== Trypanosoma brucei Tb927.1.3070, Uncharacterized protein ==

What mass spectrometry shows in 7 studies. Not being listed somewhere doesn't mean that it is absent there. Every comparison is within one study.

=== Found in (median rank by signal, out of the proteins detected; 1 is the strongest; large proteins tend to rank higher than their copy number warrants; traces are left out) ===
• cultured cells; rank 1200 of 2700 (5 studies, 1200 to 1600)
• bloodstream form; rank 1500 of 3900 (1 study)

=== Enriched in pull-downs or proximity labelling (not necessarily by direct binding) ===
• PABP1-TurboID pull-down vs untagged wild-type control — streptavidin pull-downs of biotinylated proteins from Trypanosoma brucei bloodstream-form cells — quantified only in PABP1 bait (n=3)